## Mus musculus Serpinb5 (Serpin B5) [P70124]

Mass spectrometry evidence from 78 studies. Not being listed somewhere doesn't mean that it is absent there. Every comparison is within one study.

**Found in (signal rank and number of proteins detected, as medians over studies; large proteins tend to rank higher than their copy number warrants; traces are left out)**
paw skin | #46 of 6900 (2 studies, 33 to 59)
back skin | #140 of 3600 (1 study)
tear fluid | #91 of 1300 (2 studies, 79 to 100)
saliva | #160 of 2700 (1 study)
skin | #180 of 2600 (4 studies, 62 to 280)
cornea (Mus musculus with Homo sapiens) | #100 of 830 (1 study)
forepaw | #240 of 3500 (1 study)
ear dermis | #190 of 2000 (1 study)
cornea | #140 of 1000 (2 studies, 94 to 180)
cortical thymic epithelial cells | #360 of 2900 (1 study)
colon epithelial cells | #480 of 4700 (5 studies, 350 to 1300)
distal colon | #620 of 6000 (1 study)
colonic mucus | #350 of 1500 (1 study)
mammary tumor cells | #480 of 2800 (2 studies, 250 to 710)
back skin dermis | #410 of 1900 (1 study)
proximal colon | #750 of 5900 (1 study)
colon (Mus musculus with Citrobacter rodentium) | #710 of 4700 (1 study)
pancreatic cancer organoids | #820 of 5100 (1 study)
stomach | #1200 of 7700 (3 studies, 1100 to 1400)
colon epithelium (Mus musculus with Citrobacter rodentium) | #1100 of 6300 (1 study)
large intestine | #1200 of 7300 (1 study)
trachea | #520 of 1300 (1 study)
intestinal crypts | #940 of 4100 (1 study)
cecum | #980 of 4200 (1 study)
colon | #910 of 3400 (11 studies, middle half 670 to 1000)
intestinal epithelial cells | #1400 of 7300 (1 study)
colon enterocytes | #710 of 1500 (1 study)
gastric epithelial cells | #1300 of 4400 (1 study)
intestinal organoids | #1400 of 4600 (1 study)
colon absorptive progenitor cells | #1100 of 1600 (1 study)
blood plasma | #1100 of 1700 (2 studies, 570 to 1600)
morula | #1900 of 4300 (2 studies, 1600 to 2200)
mammary xenograft tumor (Homo sapiens with Mus musculus) | #2700 of 8100 (1 study)
prostate | #1700 of 3100 (2 studies, 1600 to 1700)
oocytes | #1900 of 3700 (1 study)
Th17 cells | #2100 of 4600 (2 studies, 1600 to 2700)
thymus | #3100 of 7900 (2 studies, 2800 to 3300)
AML12 cells | #2600 of 5600 (2 studies, 1400 to 3700)
blood basophils | #2200 of 3700 (1 study)
hepatoma cells | #3400 of 8600 (1 study)
LM3 cells | #2900 of 5800 (1 study)
ileum | #3000 of 6100 (1 study)
submandibular gland | #2700 of 3900 (1 study)
sublingual gland | #2700 of 3900 (1 study)
intestine | #3900 of 8000 (1 study)
small intestine | #3300 of 5200 (1 study)
pancreatic cancer cells | #4000 of 7100 (1 study)
astrocytes | #4100 of 6100 (1 study)

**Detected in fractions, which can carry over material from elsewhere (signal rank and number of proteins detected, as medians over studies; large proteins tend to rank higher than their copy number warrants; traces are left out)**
dental epithelium, cytoplasm | #160 of 790 (1 study)
TKE2 cells, extracellular vesicles | #270 of 1200 (1 study)
dental epithelium, nucleus | #490 of 2000 (1 study)

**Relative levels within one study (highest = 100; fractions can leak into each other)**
stomach 100, large intestine 98, small intestine 25, subcutaneous white adipose tissue 17
paw skin 100, sciatic nerve 1
fractions of 4T1 cells: 2800 g pellet 100, large extracellular vesicles 99, blebbisomes 78, motile vesicles 70, down to small extracellular vesicles 29

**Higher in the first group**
CD3/CD28 activation for 24 h vs non-stimulated, empty vector, in primary CD4+ T cells from mice transduced with an empty vector: quantified only in Control 24 h (n=4)
Citrobacter rodentium infection (14 days) vs uninfected, in epithelial Dhps-deleted mice, in isolated colonic epithelial cells of mice: 1.6× (n=3)
epithelial Dhps deletion vs floxed control, both infected with Citrobacter rodentium, in isolated colonic epithelial cells of mice: 1.7× (n=3)
Hpb infection (day 14) vs naive, in control mice, in duodenum of adult MCPT5WT x ST2f/f littermate control mice: 6.3× (n=4)
Hpb infection (day 14) vs naive, in mast cell ST2 cKO mice, in duodenum of adult MCPT5Cre x ST2f/f mast cell ST2 conditional knockout mice: 17× (n=4)
hymeglusin vs untreated control, in mouse small intestinal organoids grown in culture: 2.1× (n=3)
4-OHT-induced Cdk8 deletion (Cdk8/19 knockout) vs ethanol vehicle, in small intestinal organoids from VillinCreER T2 Cdk8 flox/flox Cdk19 knockout mice: 1.8× (n=3)
ethanol vs untreated, in wild-type cells, in mouse kidney medullary (KM) cells: quantified only in WT EtOH (n=3)
spared nerve injury vs sham surgery, 14 days after, in sciatic nerve of 4-week-old female mice: quantified only in female 4w SNI d14 (n=5)

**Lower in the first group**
oxaliplatin (50 uM, 48 h) vs vehicle, in cultured dorsal root ganglion explants of adult wild-type mice: 1.7× (n=4)
wild-type Citrobacter rodentium infection vs uninfected, in intestinal epithelial cells isolated from the colon of mice: 1.3× (n=2)
differentiated enterocyte-like state (Wnt inhibition with IWP-2) vs crypt-like state (Wnt stimulation with CHIR99021), in mini-gut organoids grown from mouse Lgr5+ intestinal stem cells in Matrigel: 2.3× (n=3)
differentiated (Wnt inhibition, IWP-2) vs crypt-like (Wnt stimulation, CHIR99021), in mini-gut organoids grown in Matrigel from mouse Lgr5+ intestinal stem cells: 2.3× (n=3)
Stat3 S727 mutant vs wild type, in in vitro differentiated Th17 T cells from mouse: quantified only in wild type (n=4)

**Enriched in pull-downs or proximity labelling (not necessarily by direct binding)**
TurboID pull-down vs general negative control, in TurboID streptavidin pull-downs from mouse embryonic fibroblast cells: 2.3× (n=5)
Flag-EZH2 pull-down vs untagged control, in anti-FLAG pull-downs from testis nuclear extracts of adult mice: quantified only in EZH2-Flag (n=2)

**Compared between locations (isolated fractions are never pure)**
MoVes vs small EVs, in extracellular vesicles from mouse 4T1 breast cancer cells: 2.6× higher (n=3)
MoVes vs large EVs, in extracellular vesicles from mouse 4T1 breast cancer cells: 1.6× lower (n=3)
brain capillary fraction vs whole brain lysate, in Mus musculus: quantified only in brain capillaries (n=4)
cTECs vs mTECs, in Mus musculus: 2× higher (n=3)